# nuoI (NADH-quinone oxidoreductase subunit I) in Akkermansia muciniphila

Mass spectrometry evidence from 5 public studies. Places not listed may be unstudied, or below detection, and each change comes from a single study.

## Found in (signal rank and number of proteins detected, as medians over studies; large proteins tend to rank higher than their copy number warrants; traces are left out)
- cultured cells; rank 370 of 1400 (4 studies, 300 to 520)
- feces (Mus musculus with Bacteroides caecimuris with Akkermansia muciniphila); rank 1800 of 3900 (1 study)

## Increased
- added Akkermansia muciniphila vs Bacteroides caecimuris alone, in control mice — feces of gnotobiotic mice colonized with Bacteroides caecimuris — quantified only in wild type, +Akkermansia (n=6)
- added Akkermansia muciniphila vs Bacteroides caecimuris alone, in Hsp60-deleted mice — feces of gnotobiotic mice colonized with Bacteroides caecimuris — quantified only in Hsp60 deletion, +Akkermansia (n=6)